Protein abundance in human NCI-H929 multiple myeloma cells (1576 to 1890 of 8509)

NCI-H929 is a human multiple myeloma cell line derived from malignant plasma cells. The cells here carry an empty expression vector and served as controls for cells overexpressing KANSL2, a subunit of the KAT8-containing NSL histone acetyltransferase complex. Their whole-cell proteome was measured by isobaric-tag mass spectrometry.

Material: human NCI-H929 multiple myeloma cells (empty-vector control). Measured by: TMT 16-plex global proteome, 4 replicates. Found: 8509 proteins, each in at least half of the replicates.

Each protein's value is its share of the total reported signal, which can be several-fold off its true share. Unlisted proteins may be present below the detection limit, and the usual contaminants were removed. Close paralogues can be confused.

| gene | name | abundance (%) |
| --- | --- | --- |
| OCRL | Inositol polyphosphate 5-phosphatase OCRL | 0.018 |
| UBQLN2 | Ubiquilin-2 | 0.018 |
| MICAL3 | [F-actin]-monooxygenase MICAL3 | 0.018 |
| BAZ1A | Bromodomain adjacent to zinc finger domain protein 1A | 0.018 |
| SH3BP1 | SH3 domain-binding protein 1 | 0.018 |
| STAU2 | Double-stranded RNA-binding protein Staufen homolog 2 | 0.018 |
| ACTG1 | Actin, cytoplasmic 2 | 0.017 |
| UPF3B | Regulator of nonsense transcripts 3B | 0.017 |
| DNTTIP2 | Deoxynucleotidyltransferase terminal-interacting protein 2 | 0.017 |
| SETD2 | Histone-lysine N-methyltransferase SETD2 | 0.017 |
| DUS3L | tRNA-dihydrouridine(47) synthase [NAD(P)(+)]-like | 0.017 |
| STBD1 | Starch-binding domain-containing protein 1 | 0.017 |
| GID8 | Glucose-induced degradation protein 8 homolog | 0.017 |
| C2CD2L | Phospholipid transfer protein C2CD2L | 0.017 |
| FUS | RNA-binding protein FUS | 0.017 |
| ACSF3 | Malonate--CoA ligase ACSF3, mitochondrial | 0.017 |
| SDHAF2 | Succinate dehydrogenase assembly factor 2, mitochondrial | 0.017 |
| NSD3 | Histone-lysine N-methyltransferase NSD3 | 0.017 |
| WAS | Actin nucleation-promoting factor WAS | 0.017 |
| HMGB3 | High mobility group protein B3 | 0.017 |
| BTF3L4 | Transcription factor BTF3 homolog 4 | 0.017 |
| ANP32B | Acidic leucine-rich nuclear phosphoprotein 32 family member B | 0.017 |
| FAM3C | Protein FAM3C | 0.017 |
| PES1 | Pescadillo homolog | 0.017 |
| LIG1 | DNA ligase 1 | 0.017 |
| CNOT10 | CCR4-NOT transcription complex subunit 10 | 0.017 |
| GATM | Glycine amidinotransferase, mitochondrial | 0.017 |
| HPF1 | Histone PARylation factor 1 | 0.017 |
| FMR1 | Fragile X messenger ribonucleoprotein 1 | 0.017 |
| PPIL3 | Peptidyl-prolyl cis-trans isomerase-like 3 | 0.017 |
| BAZ2A | Bromodomain adjacent to zinc finger domain protein 2A | 0.017 |
| LEMD2 | LEM domain-containing protein 2 | 0.017 |
| MED1 | Mediator of RNA polymerase II transcription subunit 1 | 0.017 |
| EZH2 | Histone-lysine N-methyltransferase EZH2 | 0.017 |
| GET3 | ATPase GET3 | 0.017 |
| AP2B1 | AP-2 complex subunit beta | 0.017 |
| TBL1XR1 | F-box-like/WD repeat-containing protein TBL1XR1 | 0.017 |
| SLC25A24 | Mitochondrial adenyl nucleotide antiporter SLC25A24 | 0.017 |
| PSMA4 | Proteasome subunit alpha type-4 | 0.017 |
| POLR3B | DNA-directed RNA polymerase III subunit RPC2 | 0.017 |
| NF1 | Neurofibromin | 0.017 |
| CLCC1 | Chloride channel CLIC-like protein 1 | 0.017 |
| STT3A | Dolichyl-diphosphooligosaccharide--protein glycosyltransferase subunit STT3A | 0.017 |
| RRP7A | Ribosomal RNA-processing protein 7 homolog A | 0.017 |
| ATG2B | Autophagy-related protein 2 homolog B | 0.017 |
| CLPTM1 | Putative lipid scramblase CLPTM1 | 0.017 |
| DDI2 | Protein DDI1 homolog 2 | 0.017 |
| SRGAP2 | SLIT-ROBO Rho GTPase-activating protein 2 | 0.017 |
| EIF2B3 | Translation initiation factor eIF2B subunit gamma | 0.017 |
| RPS24 | Small ribosomal subunit protein eS24 | 0.017 |
| GIGYF1 | GRB10-interacting GYF protein 1 | 0.017 |
| PNPLA6 | Patatin-like phospholipase domain-containing protein 6 | 0.017 |
| SLC25A22 | Mitochondrial glutamate carrier 1 | 0.017 |
| CORO1C | Coronin-1C | 0.017 |
| PARP4 | Protein mono-ADP-ribosyltransferase PARP4 | 0.017 |
| RRM1 | Ribonucleoside-diphosphate reductase large subunit | 0.017 |
| PLOD1 | Procollagen-lysine,2-oxoglutarate 5-dioxygenase 1 | 0.017 |
| GOLM1 | Golgi membrane protein 1 | 0.017 |
| ACOT9 | Acyl-coenzyme A thioesterase 9, mitochondrial | 0.017 |
| EVL | Ena/VASP-like protein | 0.017 |
| RPAP3 | RNA polymerase II-associated protein 3 | 0.017 |
| NUP107 | Nuclear pore complex protein Nup107 | 0.017 |
| PREB | Guanine nucleotide-exchange factor SEC12 | 0.017 |
| IRS1 | Insulin receptor substrate 1 | 0.017 |
| PDXK | Pyridoxal kinase | 0.017 |
| PPWD1 | Peptidylprolyl isomerase domain and WD repeat-containing protein 1 | 0.017 |
| TPT1 | Translationally-controlled tumor protein | 0.017 |
| IRGQ | Immunity-related GTPase family Q protein | 0.017 |
| MTPAP | Poly(A) RNA polymerase, mitochondrial | 0.017 |
| ESYT2 | Extended synaptotagmin-2 | 0.017 |
| ZNF800 | Zinc finger protein 800 | 0.017 |
| COPS3 | COP9 signalosome complex subunit 3 | 0.017 |
| KIF21A | Kinesin-like protein KIF21A | 0.017 |
| NPM3 | Nucleoplasmin-3 | 0.017 |
| GSK3B | Glycogen synthase kinase-3 beta | 0.017 |
| RBM10 | RNA-binding protein 10 | 0.017 |
| RBM17 | Splicing factor 45 | 0.017 |
| CMTR1 | Cap-specific mRNA (nucleoside-2'-O-)-methyltransferase 1 | 0.017 |
| MRPL15 | Large ribosomal subunit protein uL15m | 0.017 |
| NHLRC2 | NHL repeat-containing protein 2 | 0.017 |
| TST | Thiosulfate sulfurtransferase | 0.017 |
| CERT1 | Ceramide transfer protein | 0.017 |
| ECSIT | Evolutionarily conserved signaling intermediate in Toll pathway, mitochondrial | 0.017 |
| NUP54 | Nucleoporin p54 | 0.017 |
| CCDC86 | Coiled-coil domain-containing protein 86 | 0.017 |
| LYN | Tyrosine-protein kinase Lyn | 0.017 |
| GAPVD1 | GTPase-activating protein and VPS9 domain-containing protein 1 | 0.017 |
| GAA | Lysosomal alpha-glucosidase | 0.017 |
| DYNC1I2 | Cytoplasmic dynein 1 intermediate chain 2 | 0.017 |
| RAE1 | mRNA export factor RAE1 | 0.017 |
| ABCF3 | ATP-binding cassette sub-family F member 3 | 0.017 |
| RMDN3 | Regulator of microtubule dynamics protein 3 | 0.017 |
| COPS4 | COP9 signalosome complex subunit 4 | 0.017 |
| DBT | Lipoamide acyltransferase component of branched-chain alpha-keto acid dehydrogenase complex, mitochondrial | 0.017 |
| PGRMC2 | Membrane-associated progesterone receptor component 2 | 0.017 |
| TRMT1 | tRNA (guanine(26)-N(2))-dimethyltransferase | 0.017 |
| PEDS1 | Plasmanylethanolamine desaturase 1 | 0.017 |
| ADD1 | Alpha-adducin | 0.017 |
| UBE4A | Ubiquitin conjugation factor E4 A | 0.017 |
| ZNF687 | Zinc finger protein 687 | 0.017 |
| GATAD2A | Transcriptional repressor p66-alpha | 0.017 |
| PTGES2 | Prostaglandin E synthase 2 | 0.017 |
| STAM | Signal transducing adapter molecule 1 | 0.017 |
| NCAPH | Condensin complex subunit 2 | 0.017 |
| SYAP1 | Synapse-associated protein 1 | 0.017 |
| RAP1B | Ras-related protein Rap-1b | 0.016 |
| LZTFL1 | Leucine zipper transcription factor-like protein 1 | 0.016 |
| PARK7 | Parkinson disease protein 7 | 0.016 |
| UTP4 | U3 small nucleolar RNA-associated protein 4 homolog | 0.016 |
| AFTPH | Aftiphilin | 0.016 |
| CPSF2 | Cleavage and polyadenylation specificity factor subunit 2 | 0.016 |
| PHF6 | PHD finger protein 6 | 0.016 |
| TXLNA | Alpha-taxilin | 0.016 |
| DDX19A | ATP-dependent RNA helicase DDX19A | 0.016 |
| PBK | Lymphokine-activated killer T-cell-originated protein kinase | 0.016 |
| GTF2E1 | General transcription factor IIE subunit 1 | 0.016 |
| PPP1CB | Serine/threonine-protein phosphatase PP1-beta catalytic subunit | 0.016 |
| PAFAH1B1 | Platelet-activating factor acetylhydrolase IB subunit beta | 0.016 |
| PEX1 | Peroxisomal ATPase PEX1 | 0.016 |
| EHD4 | EH domain-containing protein 4 | 0.016 |
| PCCB | Propionyl-CoA carboxylase beta chain, mitochondrial | 0.016 |
| ZC3H13 | Zinc finger CCCH domain-containing protein 13 | 0.016 |
| PUM1 | Pumilio homolog 1 | 0.016 |
| USP8 | Ubiquitin carboxyl-terminal hydrolase 8 | 0.016 |
| ARIH1 | E3 ubiquitin-protein ligase ARIH1 | 0.016 |
| GNL1 | Guanine nucleotide-binding protein-like 1 | 0.016 |
| RNGTT | mRNA-capping enzyme | 0.016 |
| FAF2 | FAS-associated factor 2 | 0.016 |
| UBE4B | Ubiquitin conjugation factor E4 B | 0.016 |
| BST2 | Bone marrow stromal antigen 2 | 0.016 |
| MYL12A/MYL12B | Myosin regulatory light chain 12A | 0.016 |
| EIF3H | Eukaryotic translation initiation factor 3 subunit H | 0.016 |
| USP4 | Ubiquitin carboxyl-terminal hydrolase 4 | 0.016 |
| PCBP2 | Poly(rC) binding protein 2 | 0.016 |
| RPS19 | Small ribosomal subunit protein eS19 | 0.016 |
| SUMO1 | Small ubiquitin-related modifier 1 | 0.016 |
| HMOX2 | Heme oxygenase 2 | 0.016 |
| RRP1 | Ribosomal RNA processing protein 1 homolog A | 0.016 |
| TDRD3 | Tudor domain-containing protein 3 | 0.016 |
| PSME4 | Proteasome activator complex subunit 4 | 0.016 |
| ATR | Serine/threonine-protein kinase ATR | 0.016 |
| RANBP1 | Ran-specific GTPase-activating protein | 0.016 |
| SRPK2 | SRSF protein kinase 2 | 0.016 |
| RNMT | mRNA cap guanine-N(7) methyltransferase | 0.016 |
| INTS4 | Integrator complex subunit 4 | 0.016 |
| PPAN | Suppressor of SWI4 1 homolog | 0.016 |
| CABIN1 | Calcineurin-binding protein cabin-1 | 0.016 |
| RPS7 | Small ribosomal subunit protein eS7 | 0.016 |
| SSBP1 | Single-stranded DNA-binding protein, mitochondrial | 0.016 |
| NAGK | N-acetyl-D-glucosamine kinase | 0.016 |
| METAP2 | Methionine aminopeptidase 2 | 0.016 |
| AGFG1 | Arf-GAP domain and FG repeat-containing protein 1 | 0.016 |
| SNX27 | Sorting nexin-27 | 0.016 |
| PLBD2 | Putative phospholipase B-like 2 | 0.016 |
| CRNKL1 | Crooked neck-like protein 1 | 0.016 |
| TRABD | TraB domain-containing protein | 0.016 |
| STK3 | Serine/threonine-protein kinase 3 | 0.016 |
| GOLIM4 | Golgi integral membrane protein 4 | 0.016 |
| TRIM33 | E3 ubiquitin-protein ligase TRIM33 | 0.016 |
| YTHDF3 | YTH domain-containing family protein 3 | 0.016 |
| SLC25A11 | Mitochondrial 2-oxoglutarate/malate carrier protein | 0.016 |
| ZNF326 | DBIRD complex subunit ZNF326 | 0.016 |
| WDR18 | WD repeat-containing protein 18 | 0.016 |
| KIF1B | Kinesin-like protein KIF1B | 0.016 |
| ZMYND11 | Zinc finger MYND domain-containing protein 11 | 0.016 |
| PRPF31 | U4/U6 small nuclear ribonucleoprotein Prp31 | 0.016 |
| SNX6 | Sorting nexin-6 | 0.016 |
| ITGB7 | Integrin beta-7 | 0.016 |
| PSMD14 | 26S proteasome non-ATPase regulatory subunit 14 | 0.016 |
| VPS50 | Syndetin | 0.016 |
| KCTD3 | BTB/POZ domain-containing protein KCTD3 | 0.016 |
| HM13 | Signal peptide peptidase | 0.016 |
| GFM2 | Ribosome-releasing factor 2, mitochondrial | 0.016 |
| RPS15 | 40S ribosomal protein S15 | 0.016 |
| ECHDC1 | Ethylmalonyl-CoA decarboxylase | 0.016 |
| UBE2J1 | Ubiquitin-conjugating enzyme E2 J1 | 0.016 |
| RAB7A | Ras-related protein Rab-7a | 0.016 |
| ATE1 | Arginyl-tRNA--protein transferase 1 | 0.016 |
| VIRMA | Protein virilizer homolog | 0.016 |
| CPEB4 | Cytoplasmic polyadenylation element-binding protein 4 | 0.016 |
| NXF1 | Nuclear RNA export factor 1 | 0.016 |
| TRIM56 | E3 ubiquitin-protein ligase TRIM56 | 0.016 |
| UBA5 | Ubiquitin-like modifier-activating enzyme 5 | 0.016 |
| WDR3 | WD repeat-containing protein 3 | 0.016 |
| COPS5 | COP9 signalosome complex subunit 5 | 0.016 |
| API5 | Apoptosis inhibitor 5 | 0.016 |
| PELP1 | Proline-, glutamic acid- and leucine-rich protein 1 | 0.016 |
| ACSL1 | Long-chain-fatty-acid--CoA ligase 1 | 0.016 |
| ATP11C | Phospholipid-transporting ATPase IG | 0.016 |
| EML2 | Echinoderm microtubule-associated protein-like 2 | 0.016 |
| UBR2 | E3 ubiquitin-protein ligase UBR2 | 0.016 |
| ZBTB40 | Zinc finger and BTB domain-containing protein 40 | 0.016 |
| NDNF | Protein NDNF | 0.016 |
| PPFIA1 | Liprin-alpha-1 | 0.016 |
| PRKAA1 | 5'-AMP-activated protein kinase catalytic subunit alpha-1 | 0.016 |
| UBL4A | Ubiquitin-like protein 4A | 0.016 |
| SNX3 | Sorting nexin-3 | 0.016 |
| UBXN7 | UBX domain-containing protein 7 | 0.016 |
| CCDC47 | PAT complex subunit CCDC47 | 0.016 |
| PDLIM5 | PDZ and LIM domain protein 5 | 0.016 |
| NUP155 | Nuclear pore complex protein Nup155 | 0.016 |
| HNRNPA0 | Heterogeneous nuclear ribonucleoprotein A0 | 0.016 |
| NDUFS6 | NADH dehydrogenase [ubiquinone] iron-sulfur protein 6, mitochondrial | 0.016 |
| HIBADH | 3-hydroxyisobutyrate dehydrogenase, mitochondrial | 0.016 |
| CDK5RAP3 | CDK5 regulatory subunit-associated protein 3 | 0.016 |
| NAA35 | N-alpha-acetyltransferase 35, NatC auxiliary subunit | 0.016 |
| TIAL1 | Nucleolysin TIAR | 0.016 |
| RAB5C | Ras-related protein Rab-5C | 0.016 |
| KDM2A | Lysine-specific demethylase 2A | 0.016 |
| KMT2B | Histone-lysine N-methyltransferase 2B | 0.016 |
| MAP2K3 | Dual specificity mitogen-activated protein kinase kinase 3 | 0.016 |
| RPS11 | Small ribosomal subunit protein uS17 | 0.016 |
| CAPZA1 | F-actin-capping protein subunit alpha-1 | 0.016 |
| NSDHL | Sterol-4-alpha-carboxylate 3-dehydrogenase, decarboxylating | 0.016 |
| ALDH4A1 | Delta-1-pyrroline-5-carboxylate dehydrogenase, mitochondrial | 0.016 |
| TMOD3 | Tropomodulin-3 | 0.016 |
| SWAP70 | Switch-associated protein 70 | 0.016 |
| CYFIP1 | Cytoplasmic FMR1-interacting protein 1 | 0.016 |
| PHRF1 | PHD and RING finger domain-containing protein 1 | 0.016 |
| DENND4C | DENN domain-containing protein 4C | 0.016 |
| IGF2BP1 | Insulin-like growth factor 2 mRNA-binding protein 1 | 0.016 |
| RFC4 | Replication factor C subunit 4 | 0.016 |
| SPATS2L | SPATS2-like protein | 0.016 |
| MRPL39 | Large ribosomal subunit protein mL39 | 0.016 |
| MICAL1 | [F-actin]-monooxygenase MICAL1 | 0.016 |
| PDAP1 | 28 kDa heat- and acid-stable phosphoprotein | 0.016 |
| NOA1 | Nitric oxide-associated protein 1 | 0.016 |
| HOMER3 | Homer protein homolog 3 | 0.016 |
| AGO2 | Protein argonaute-2 | 0.016 |
| THEM4 | Acyl-coenzyme A thioesterase THEM4 | 0.016 |
| CEP128 | Centrosomal protein of 128 kDa | 0.016 |
| RBM22 | Pre-mRNA-splicing factor RBM22 | 0.016 |
| GPX4 | Phospholipid hydroperoxide glutathione peroxidase GPX4 | 0.016 |
| NCAPG | Condensin complex subunit 3 | 0.016 |
| TM9SF3 | Transmembrane 9 superfamily member 3 | 0.016 |
| PRMT5 | Protein arginine N-methyltransferase 5 | 0.016 |
| GATD3 | Glutamine amidotransferase-like class 1 domain-containing protein 3, mitochondrial | 0.016 |
| IKZF1 | DNA-binding protein Ikaros | 0.016 |
| OPTN | Optineurin | 0.016 |
| UTP6 | U3 small nucleolar RNA-associated protein 6 homolog | 0.016 |
| STOML2 | Stomatin-like protein 2, mitochondrial | 0.016 |
| PPID | Peptidyl-prolyl cis-trans isomerase D | 0.016 |
| KNL1 | Outer kinetochore KNL1 complex subunit KNL1 | 0.016 |
| CTPS1 | CTP synthase 1 | 0.016 |
| VPS4B | Vacuolar protein sorting-associated protein 4B | 0.016 |
| CHCHD2/CHCHD2P9 | Coiled-coil-helix-coiled-coil-helix domain-containing protein 2 | 0.016 |
| CTCF | Transcriptional repressor CTCF | 0.016 |
| XAB2 | Pre-mRNA-splicing factor SYF1 | 0.016 |
| SLC25A12 | Electrogenic aspartate/glutamate antiporter SLC25A12, mitochondrial | 0.016 |
| TBC1D10B | TBC1 domain family member 10B | 0.015 |
| CTSB | Cathepsin B | 0.015 |
| NAP1L4 | Nucleosome assembly protein 1-like 4 | 0.015 |
| GOLPH3 | Golgi phosphoprotein 3 | 0.015 |
| STAT2 | Signal transducer and activator of transcription 2 | 0.015 |
| RPP30 | Ribonuclease P protein subunit p30 | 0.015 |
| GNAS | Guanine nucleotide-binding protein G(s) subunit alpha isoforms short | 0.015 |
| POLR1B | DNA-directed RNA polymerase I subunit RPA2 | 0.015 |
| WDR12 | Ribosome biogenesis protein WDR12 | 0.015 |
| RELCH | RAB11-binding protein RELCH | 0.015 |
| GSTM2 | Glutathione S-transferase Mu 2 | 0.015 |
| RPL12 | Large ribosomal subunit protein uL11 | 0.015 |
| UBE2Q1 | Ubiquitin-conjugating enzyme E2 Q1 | 0.015 |
| MARCKSL1 | MARCKS-related protein | 0.015 |
| SMARCD1 | SWI/SNF-related matrix-associated actin-dependent regulator of chromatin subfamily D member 1 | 0.015 |
| CDC40 | Pre-mRNA-processing factor 17 | 0.015 |
| CBL | E3 ubiquitin-protein ligase CBL | 0.015 |
| PATL1 | Protein PAT1 homolog 1 | 0.015 |
| NOSIP | Nitric oxide synthase-interacting protein | 0.015 |
| MAPKAPK2 | MAP kinase-activated protein kinase 2 | 0.015 |
| ATL2 | Atlastin-2 | 0.015 |
| BOP1 | Ribosome biogenesis protein BOP1 | 0.015 |
| NSFL1C | NSFL1 cofactor p47 | 0.015 |
| MRPL37 | Large ribosomal subunit protein mL37 | 0.015 |
| RBM33 | RNA-binding protein 33 | 0.015 |
| UMPS | Uridine 5'-monophosphate synthase | 0.015 |
| TRUB1 | Pseudouridylate synthase TRUB1 | 0.015 |
| GPRIN1 | G protein-regulated inducer of neurite outgrowth 1 | 0.015 |
| RREB1 | Ras-responsive element-binding protein 1 | 0.015 |
| SRCAP | Helicase SRCAP | 0.015 |
| IREB2 | Iron-responsive element-binding protein 2 | 0.015 |
| RALY | RNA-binding protein Raly | 0.015 |
| PHC3 | Polyhomeotic-like protein 3 | 0.015 |
| EARS2 | Nondiscriminating glutamyl-tRNA synthetase EARS2, mitochondrial | 0.015 |
| DAZAP1 | DAZ-associated protein 1 | 0.015 |
| PEX19 | Peroxisomal biogenesis factor 19 | 0.015 |
| CYB5R3 | NADH-cytochrome b5 reductase 3 | 0.015 |
| PPIE | Peptidyl-prolyl cis-trans isomerase E | 0.015 |
| UBE3C | Ubiquitin-protein ligase E3C | 0.015 |
| CHERP | Calcium homeostasis endoplasmic reticulum protein | 0.015 |
| BAX | Apoptosis regulator BAX | 0.015 |
| PDE12 | 2',5'-phosphodiesterase 12 | 0.015 |
| RRP8 | Ribosomal RNA-processing protein 8 | 0.015 |
| WDR70 | WD repeat-containing protein 70 | 0.015 |
| NSD1 | Histone-lysine N-methyltransferase, H3 lysine-36 specific | 0.015 |
| LY75 | Lymphocyte antigen 75 | 0.015 |
| CYCS | Cytochrome c | 0.015 |
| IL16 | Pro-interleukin-16 | 0.015 |
| PSMD6 | 26S proteasome non-ATPase regulatory subunit 6 | 0.015 |
| MIF | Macrophage migration inhibitory factor | 0.015 |
| ATP2B4 | Plasma membrane calcium-transporting ATPase 4 | 0.015 |
| KIF2C | Kinesin-like protein KIF2C | 0.015 |
| NEPRO | Nucleolus and neural progenitor protein | 0.015 |
| EVI2B | Protein EVI2B | 0.015 |
| ANXA7 | Annexin A7 | 0.015 |
| MED16 | Mediator of RNA polymerase II transcription subunit 16 | 0.015 |
| CDK11B | Cyclin-dependent kinase 11B | 0.015 |
| NSUN5 | 28S rRNA (cytosine-C(5))-methyltransferase | 0.015 |
| FAM162A | Protein FAM162A | 0.015 |
| SDCBP | Syntenin-1 | 0.015 |
| RAB31 | Ras-related protein Rab-31 | 0.015 |
| DDRGK1 | DDRGK domain-containing protein 1 | 0.015 |
| HECTD3 | E3 ubiquitin-protein ligase HECTD3 | 0.015 |
| COPS2 | COP9 signalosome complex subunit 2 | 0.015 |
| PRPF4 | U4/U6 small nuclear ribonucleoprotein Prp4 | 0.015 |
| EIF2B4 | Translation initiation factor eIF2B subunit delta | 0.015 |